SERBP1, HABP4_PAI-RBP1 domain-containing protein, Cavia porcellus [H0VZ48]

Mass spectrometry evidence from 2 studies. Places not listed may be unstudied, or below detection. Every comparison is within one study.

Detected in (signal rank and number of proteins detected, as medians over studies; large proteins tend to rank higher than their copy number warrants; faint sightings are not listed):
retina  rank 630 of 6600 (1 study)
sclera  rank 980 of 6100 (1 study)
choroid  rank 1300 of 6700 (1 study)

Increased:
aortic constriction plus isoproterenol heart failure vs sham control, in left ventricle free wall of guinea pig hearts: 1.4× (n=4)